== PELO (Protein pelota homolog) in Chlorocebus sabaeus ==

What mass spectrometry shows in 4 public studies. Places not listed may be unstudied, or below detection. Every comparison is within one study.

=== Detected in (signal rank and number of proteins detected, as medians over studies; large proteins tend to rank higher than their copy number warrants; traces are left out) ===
- Vero E6 cells — #1400 of 5100 (2 studies, 860 to 1900)
- COS-7 cells — #2800 of 7900 (1 study)
- Vero E6 cells (Chlorocebus sabaeus with Severe acute respiratory syndrome coronavirus 2) — #2100 of 4400 (3 studies, 840 to 2300)